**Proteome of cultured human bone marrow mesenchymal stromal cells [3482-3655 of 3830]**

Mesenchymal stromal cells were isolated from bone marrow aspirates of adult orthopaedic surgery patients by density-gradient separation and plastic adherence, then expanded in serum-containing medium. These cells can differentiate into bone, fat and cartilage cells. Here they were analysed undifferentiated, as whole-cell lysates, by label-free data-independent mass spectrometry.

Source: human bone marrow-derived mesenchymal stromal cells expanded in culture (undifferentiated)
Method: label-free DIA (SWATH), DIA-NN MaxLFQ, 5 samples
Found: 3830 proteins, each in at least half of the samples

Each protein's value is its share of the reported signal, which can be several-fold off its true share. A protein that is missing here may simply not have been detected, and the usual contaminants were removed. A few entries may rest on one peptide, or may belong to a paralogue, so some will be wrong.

| Gene name | Accession | Description | Amount (ppm) | Detected in |
| --- | --- | --- | --- | --- |
| YLPM1 | P49750 | YLP motif-containing protein 1 | 9.8 | 4/5 |
| LPCAT4 | Q643R3 | Lysophospholipid acyltransferase LPCAT4 | 9.8 | 3/5 |
| GOLPH3 | Q9H4A6 | Golgi phosphoprotein 3 | 9.8 | 4/5 |
| CPSF3 | Q9UKF6 | Cleavage and polyadenylation specificity factor subunit 3 | 9.8 | 4/5 |
| PHPT1 | Q9NRX4 | 14 kDa phosphohistidine phosphatase | 9.8 | 4/5 |
| MIOS | Q9NXC5 | GATOR2 complex protein MIOS | 9.8 | 4/5 |
| TBC1D24 | Q9ULP9 | TBC1 domain family member 24 | 9.8 | 4/5 |
| LSM14B | Q9BX40 | Protein LSM14 homolog B | 9.7 | 5/5 |
| GPN1 | Q9HCN4 | GPN-loop GTPase 1 | 9.7 | 4/5 |
| ATG16L1 | Q676U5 | Autophagy-related protein 16-1 | 9.7 | 3/5 |
| YTHDC1 | Q96MU7 | YTH domain-containing protein 1 | 9.7 | 4/5 |
| XPC | Q01831 | DNA repair protein complementing XP-C cells | 9.7 | 3/5 |
| DNAAF5 | Q86Y56 | Dynein axonemal assembly factor 5 | 9.6 | 5/5 |
| NDRG3 | Q9UGV2 | Protein NDRG3 | 9.6 | 5/5 |
| PRRC2A | P48634 | Protein PRRC2A | 9.6 | 4/5 |
| GAK | O14976 | Cyclin-G-associated kinase | 9.6 | 5/5 |
| QNG1 | Q5T6V5 | Queuosine 5'-phosphate N-glycosylase/hydrolase | 9.5 | 5/5 |
| NFIB | O00712 | Nuclear factor 1 B-type | 9.5 | 4/5 |
| DNMBP | Q6XZF7 | Dynamin-binding protein | 9.5 | 3/5 |
| PANK4 | Q9NVE7 | 4'-phosphopantetheine phosphatase | 9.5 | 3/5 |
| STARD7 | Q9NQZ5 | StAR-related lipid transfer protein 7, mitochondrial | 9.4 | 3/5 |
| MAP3K20 | Q9NYL2 | Mitogen-activated protein kinase kinase kinase 20 | 9.4 | 4/5 |
| MCM2 | P49736 | DNA replication licensing factor MCM2 | 9.4 | 3/5 |
| PIK3R4 | Q99570 | Phosphoinositide 3-kinase regulatory subunit 4 | 9.4 | 4/5 |
| LRRC2 | Q9BYS8 | Leucine-rich repeat-containing protein 2 | 9.4 | 4/5 |
| PPIP5K2 | O43314 | Inositol hexakisphosphate and diphosphoinositol-pentakisphosphate kinase 2 | 9.4 | 4/5 |
| LSAMP | Q13449 | Limbic system-associated membrane protein | 9.4 | 3/5 |
| TSC22D1 | Q15714 | TSC22 domain family protein 1 | 9.4 | 3/5 |
| SLC12A9 | Q9BXP2 | Solute carrier family 12 member 9 | 9.3 | 4/5 |
| BOLA2 | Q9H3K6 | BolA-like protein 2 | 9.3 | 3/5 |
| PHLDA3 | Q9Y5J5 | Pleckstrin homology-like domain family A member 3 | 9.3 | 4/5 |
| EBF1 | Q9UH73 | Transcription factor COE1 | 9.3 | 3/5 |
| SCARF2 | Q96GP6 | Scavenger receptor class F member 2 | 9.2 | 5/5 |
| DAAM2 | Q86T65 | Disheveled-associated activator of morphogenesis 2 | 9.2 | 4/5 |
| CD99L2 | Q8TCZ2 | CD99 antigen-like protein 2 | 9.2 | 4/5 |
| STX6 | O43752 | Syntaxin-6 | 9.1 | 5/5 |
| RNF114 | Q9Y508 | E3 ubiquitin-protein ligase RNF114 | 9 | 4/5 |
| POP7 | O75817 | Ribonuclease P protein subunit p20 | 9 | 5/5 |
| PUS1 | Q9Y606 | Pseudouridylate synthase 1 homolog | 9 | 5/5 |
| TGFBR2 | P37173 | TGF-beta receptor type-2 | 8.9 | 4/5 |
| TMEM168 | Q9H0V1 | Transmembrane protein 168 | 8.9 | 4/5 |
| WDR45B | Q5MNZ6 | WD repeat domain phosphoinositide-interacting protein 3 | 8.9 | 5/5 |
| GLRX | P35754 | Glutaredoxin-1 | 8.9 | 3/5 |
| COMMD4 | Q9H0A8 | COMM domain-containing protein 4 | 8.9 | 5/5 |
| MFAP1 | P55081 | Microfibrillar-associated protein 1 | 8.9 | 4/5 |
| HMGB2 | P26583 | High mobility group protein B2 | 8.9 | 3/5 |
| MTPAP | Q9NVV4 | Poly(A) RNA polymerase, mitochondrial | 8.9 | 5/5 |
| HACL1 | Q9UJ83 | 2-hydroxyacyl-CoA lyase 1 | 8.9 | 5/5 |
| NUDT4 | Q9NZJ9 | Diphosphoinositol polyphosphate phosphohydrolase 2 | 8.8 | 4/5 |
| PTPN12 | Q05209 | Tyrosine-protein phosphatase non-receptor type 12 | 8.8 | 4/5 |
| DGAT1 | O75907 | Diacylglycerol O-acyltransferase 1 | 8.8 | 4/5 |
| SERPINB2 | P05120 | Plasminogen activator inhibitor 2 | 8.8 | 3/5 |
| KANK1 | Q14678 | KN motif and ankyrin repeat domain-containing protein 1 | 8.8 | 3/5 |
| PARP9 | Q8IXQ6 | Protein mono-ADP-ribosyltransferase PARP9 | 8.8 | 4/5 |
| BLOC1S5 | Q8TDH9 | Biogenesis of lysosome-related organelles complex 1 subunit 5 | 8.8 | 3/5 |
| MICALL2 | Q8IY33 | MICAL-like protein 2 | 8.8 | 4/5 |
| LRRC15 | Q8TF66 | Leucine-rich repeat-containing protein 15 | 8.7 | 3/5 |
| NRP2 | O60462 | Neuropilin-2 | 8.7 | 4/5 |
| CNOT9 | Q92600 | CCR4-NOT transcription complex subunit 9 | 8.7 | 5/5 |
| FRG1 | Q14331 | Protein FRG1 | 8.7 | 3/5 |
| PEX3 | P56589 | Peroxisomal biogenesis factor 3 | 8.6 | 5/5 |
| TAOK3 | Q9H2K8 | Serine/threonine-protein kinase TAO3 | 8.6 | 3/5 |
| CD68 | P34810 | Macrosialin | 8.6 | 4/5 |
| OSBPL10 | Q9BXB5 | Oxysterol-binding protein-related protein 10 | 8.5 | 5/5 |
| CMC1 | Q7Z7K0 | COX assembly mitochondrial protein homolog | 8.5 | 3/5 |
| PCDH18 | Q9HCL0 | Protocadherin-18 | 8.5 | 5/5 |
| BYSL | Q13895 | Bystin | 8.4 | 4/5 |
| ADI1 | Q9BV57 | Acireductone dioxygenase | 8.4 | 4/5 |
| COMMD3 | Q9UBI1 | COMM domain-containing protein 3 | 8.4 | 4/5 |
| DPY30 | Q9C005 | Protein dpy-30 homolog | 8.4 | 3/5 |
| VAV3 | Q9UKW4 | Guanine nucleotide exchange factor VAV3 | 8.3 | 3/5 |
| SREK1 | Q8WXA9 | Splicing regulatory glutamine/lysine-rich protein 1 | 8.3 | 3/5 |
| MAN1A2 | O60476 | Mannosyl-oligosaccharide 1,2-alpha-mannosidase IB | 8.3 | 4/5 |
| PPIL3 | Q9H2H8 | Peptidyl-prolyl cis-trans isomerase-like 3 | 8.3 | 4/5 |
| MRPL54 | Q6P161 | Large ribosomal subunit protein mL54 | 8.2 | 4/5 |
| XXYLT1 | Q8NBI6 | Xyloside xylosyltransferase 1 | 8.2 | 5/5 |
| BCKDK | O14874 | Branched-chain alpha-ketoacid dehydrogenase kinase | 8.2 | 5/5 |
| SEC61G | P60059 | Protein transport protein Sec61 subunit gamma | 8.1 | 4/5 |
| TRIM47 | Q96LD4 | E3 ubiquitin-protein ligase TRIM47 | 8.1 | 4/5 |
| NDUFAF4 | Q9P032 | NADH dehydrogenase [ubiquinone] 1 alpha subcomplex assembly factor 4 | 8.1 | 4/5 |
| SOAT1 | P35610 | Sterol O-acyltransferase 1 | 8.1 | 3/5 |
| PPP2CB | P62714 | Serine/threonine-protein phosphatase 2A catalytic subunit beta isoform | 8.1 | 4/5 |
| KMT2D | O14686 | Histone-lysine N-methyltransferase 2D | 8.1 | 3/5 |
| MYEF2 | Q9P2K5 | Myelin expression factor 2 | 8.1 | 3/5 |
| D2HGDH | Q8N465 | D-2-hydroxyglutarate dehydrogenase, mitochondrial | 8.1 | 3/5 |
| BCAR1 | P56945 | Breast cancer anti-estrogen resistance protein 1 | 8.1 | 3/5 |
| ALMS1 | Q8TCU4 | Centrosome-associated protein ALMS1 | 7.9 | 3/5 |
| PTMA | P06454 | Prothymosin alpha | 7.9 | 4/5 |
| PTPN9 | P43378 | Tyrosine-protein phosphatase non-receptor type 9 | 7.9 | 5/5 |
| GCAT | O75600 | 2-amino-3-ketobutyrate coenzyme A ligase, mitochondrial | 7.9 | 3/5 |
| TAB1 | Q15750 | TGF-beta-activated kinase 1 and MAP3K7-binding protein 1 | 7.9 | 4/5 |
| TRIO | O75962 | Triple functional domain protein | 7.8 | 4/5 |
| SNX21 | Q969T3 | Sorting nexin-21 | 7.8 | 5/5 |
| RING1 | Q06587 | E3 ubiquitin-protein ligase RING1 | 7.8 | 4/5 |
| WDR13 | Q9H1Z4 | WD repeat-containing protein 13 | 7.8 | 5/5 |
| DIMT1 | Q9UNQ2 | Dimethyladenosine transferase | 7.8 | 3/5 |
| PRKG1 | Q13976 | cGMP-dependent protein kinase 1 | 7.7 | 3/5 |
| CDK4 | P11802 | Cyclin-dependent kinase 4 | 7.7 | 4/5 |
| NDUFAF7 | Q7L592 | Protein arginine methyltransferase NDUFAF7, mitochondrial | 7.7 | 4/5 |
| TXNRD2 | Q9NNW7 | Thioredoxin reductase 2, mitochondrial | 7.6 | 3/5 |
| FLAD1 | Q8NFF5 | FAD synthase | 7.6 | 3/5 |
| CHMP4A | Q9BY43 | Charged multivesicular body protein 4a | 7.6 | 3/5 |
| FGF7 | P21781 | Fibroblast growth factor 7 | 7.6 | 4/5 |
| CCDC9 | Q9Y3X0 | Coiled-coil domain-containing protein 9 | 7.6 | 5/5 |
| PRELP | P51888 | Prolargin | 7.6 | 4/5 |
| NCS1 | P62166 | Neuronal calcium sensor 1 | 7.5 | 4/5 |
| ELP1 | O95163 | Elongator complex protein 1 | 7.5 | 3/5 |
| CC2D1B | Q5T0F9 | Coiled-coil and C2 domain-containing protein 1B | 7.5 | 4/5 |
| RBBP5 | Q15291 | Retinoblastoma-binding protein 5 | 7.5 | 4/5 |
| PTPN14 | Q15678 | Tyrosine-protein phosphatase non-receptor type 14 | 7.5 | 4/5 |
| HMGB3 | O15347 | High mobility group protein B3 | 7.4 | 3/5 |
| NEDD8 | Q15843 | Ubiquitin-like protein NEDD8 | 7.4 | 4/5 |
| SMYD5 | Q6GMV2 | Protein-lysine N-trimethyltransferase SMYD5 | 7.4 | 3/5 |
| TRMT1 | Q9NXH9 | tRNA (guanine(26)-N(2))-dimethyltransferase | 7.4 | 4/5 |
| PLXNA2 | O75051 | Plexin-A2 | 7.4 | 3/5 |
| CMBL | Q96DG6 | Carboxymethylenebutenolidase homolog | 7.4 | 4/5 |
| GATB | O75879 | Glutamyl-tRNA(Gln) amidotransferase subunit B, mitochondrial | 7.3 | 3/5 |
| MFN1 | Q8IWA4 | Mitofusin-1 | 7.2 | 3/5 |
| SMNDC1 | O75940 | Survival of motor neuron-related-splicing factor 30 | 7.2 | 3/5 |
| PFN3 | P60673 | Profilin-3 | 7.2 | 4/5 |
| GTF2F1 | P35269 | General transcription factor IIF subunit 1 | 7.2 | 4/5 |
| FBXO7 | Q9Y3I1 | F-box only protein 7 | 7.2 | 3/5 |
| MBOAT2 | Q6ZWT7 | Membrane-bound glycerophospholipid O-acyltransferase 2 | 7.2 | 5/5 |
| M6PR | P20645 | Cation-dependent mannose-6-phosphate receptor | 7.2 | 3/5 |
| MAD1L1 | Q9Y6D9 | Mitotic spindle assembly checkpoint protein MAD1 | 7.2 | 3/5 |
| SLC4A1AP | Q9BWU0 | Kanadaptin | 7.2 | 4/5 |
| EXOSC4 | Q9NPD3 | Exosome complex component RRP41 | 7.1 | 3/5 |
| CNOT3 | O75175 | CCR4-NOT transcription complex subunit 3 | 7.1 | 4/5 |
| SIRT3 | Q9NTG7 | NAD-dependent protein deacetylase sirtuin-3, mitochondrial | 7.1 | 3/5 |
| LETMD1 | Q6P1Q0 | LETM1 domain-containing protein 1 | 7.1 | 3/5 |
| GDAP1 | Q8TB36 | Ganglioside-induced differentiation-associated protein 1 | 7.1 | 3/5 |
| GNPAT | O15228 | Dihydroxyacetone phosphate acyltransferase | 7 | 3/5 |
| EIF4E2 | O60573 | Eukaryotic translation initiation factor 4E type 2 | 7 | 3/5 |
| ITPRID2 | P28290 | Protein ITPRID2 | 7 | 3/5 |
| ALKBH5 | Q6P6C2 | RNA demethylase ALKBH5 | 7 | 4/5 |
| SYDE1 | Q6ZW31 | Rho GTPase-activating protein SYDE1 | 7 | 3/5 |
| FUT8 | Q9BYC5 | Alpha-(1,6)-fucosyltransferase | 6.9 | 3/5 |
| TMCO3 | Q6UWJ1 | Transmembrane and coiled-coil domain-containing protein 3 | 6.9 | 3/5 |
| RRAGC | Q9HB90 | Ras-related GTP-binding protein C | 6.9 | 4/5 |
| COL10A1 | Q03692 | Collagen alpha-1(X) chain | 6.8 | 5/5 |
| AGO1 | Q9UL18 | Protein argonaute-1 | 6.8 | 3/5 |
| NEDD4 | P46934 | E3 ubiquitin-protein ligase NEDD4 | 6.8 | 3/5 |
| INTS13 | Q9NVM9 | Integrator complex subunit 13 | 6.8 | 4/5 |
| TRADD | Q15628 | Tumor necrosis factor receptor type 1-associated DEATH domain protein | 6.8 | 3/5 |
| EPPK1 | P58107 | Epiplakin | 6.8 | 4/5 |
| KIFBP | Q96EK5 | KIF-binding protein | 6.7 | 3/5 |
| CPSF2 | Q9P2I0 | Cleavage and polyadenylation specificity factor subunit 2 | 6.7 | 3/5 |
| SHOC2 | Q9UQ13 | Leucine-rich repeat protein SHOC-2 | 6.7 | 4/5 |
| NUBP1 | P53384 | Cytosolic Fe-S cluster assembly factor NUBP1 | 6.7 | 4/5 |
| FAF1 | Q9UNN5 | FAS-associated factor 1 | 6.7 | 3/5 |
| SLC12A6 | Q9UHW9 | Solute carrier family 12 member 6 | 6.6 | 4/5 |
| CENPV | Q7Z7K6 | Centromere protein V | 6.6 | 5/5 |
| ASAP2 | O43150 | Arf-GAP with SH3 domain, ANK repeat and PH domain-containing protein 2 | 6.6 | 3/5 |
| NUDT9 | Q9BW91 | ADP-ribose pyrophosphatase, mitochondrial | 6.5 | 5/5 |
| C1GALT1C1 | Q96EU7 | C1GALT1-specific chaperone 1 | 6.5 | 3/5 |
| RRP1B | Q14684 | Ribosomal RNA processing protein 1 homolog B | 6.5 | 4/5 |
| WDR6 | Q9NNW5 | tRNA (34-2'-O)-methyltransferase regulator WDR6 | 6.5 | 3/5 |
| HIKESHI | Q53FT3 | Protein Hikeshi | 6.5 | 3/5 |
| USP8 | P40818 | Ubiquitin carboxyl-terminal hydrolase 8 | 6.5 | 3/5 |
| SULF1 | Q8IWU6 | Extracellular sulfatase Sulf-1 | 6.5 | 3/5 |
| HBS1L | Q9Y450 | HBS1-like protein | 6.5 | 3/5 |
| SLC37A4 | O43826 | Glucose-6-phosphate exchanger SLC37A4 | 6.5 | 4/5 |
| IKBKB | O14920 | Inhibitor of nuclear factor kappa-B kinase subunit beta | 6.5 | 3/5 |
| RRM1 | P23921 | Ribonucleoside-diphosphate reductase large subunit | 6.4 | 3/5 |
| ARAF | P10398 | Serine/threonine-protein kinase A-Raf | 6.4 | 5/5 |
| BRK1 | Q8WUW1 | Protein BRICK1 | 6.4 | 4/5 |
| TMEM123 | Q8N131 | Porimin | 6.3 | 3/5 |
| PPWD1 | Q96BP3 | Peptidylprolyl isomerase domain and WD repeat-containing protein 1 | 6.3 | 3/5 |
| ANKRD17 | O75179 | Ankyrin repeat domain-containing protein 17 | 6.3 | 3/5 |
| MRPL57 | Q9BQC6 | Large ribosomal subunit protein mL63 | 6.3 | 3/5 |
| GEMIN5 | Q8TEQ6 | Gem-associated protein 5 | 6.3 | 3/5 |
| PRKAR2B | P31323 | cAMP-dependent protein kinase type II-beta regulatory subunit | 6.3 | 3/5 |
| RIDA | P52758 | 2-iminobutanoate/2-iminopropanoate deaminase | 6.3 | 5/5 |
| SLC1A1 | P43005 | Excitatory amino acid transporter 3 | 6.2 | 3/5 |